## Azathioprine versus no drug in spent medium of wild-type Veillonella parvula SKV38, positive-mode HILIC

Azathioprine is a thiopurine used to treat inflammatory bowel disease. It is a prodrug that is converted, largely without enzymes and with help from glutathione, into 6-mercaptopurine. Wild-type Veillonella parvula, a gut anaerobe linked to IBD, was grown in a complex yeast extract and casitone medium with nitrate, either with 20 µM azathioprine or without drug. Spent medium was profiled by positive-mode HILIC LC-MS.

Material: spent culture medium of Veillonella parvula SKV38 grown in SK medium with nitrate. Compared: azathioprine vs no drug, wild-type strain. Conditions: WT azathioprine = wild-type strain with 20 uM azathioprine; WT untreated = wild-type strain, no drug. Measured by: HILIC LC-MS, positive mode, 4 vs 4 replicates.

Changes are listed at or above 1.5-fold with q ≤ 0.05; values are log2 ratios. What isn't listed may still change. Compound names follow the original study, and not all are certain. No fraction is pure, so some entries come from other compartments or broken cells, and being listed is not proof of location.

Of 137 compounds compared, 2 were higher and 1 lower in “WT azathioprine” than in “WT untreated”.

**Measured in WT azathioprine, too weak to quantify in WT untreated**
6-Mercaptopurine | 4/4 replicates
Azathioprine | 4/4 replicates

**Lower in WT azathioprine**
Phenylacetylglutamine | -0.7, 4/4 agree, q=0.0001

Besides the added azathioprine, its breakdown product 6-mercaptopurine was detected only in treated cultures, and phenylacetylglutamine was 1.6-fold lower with the drug.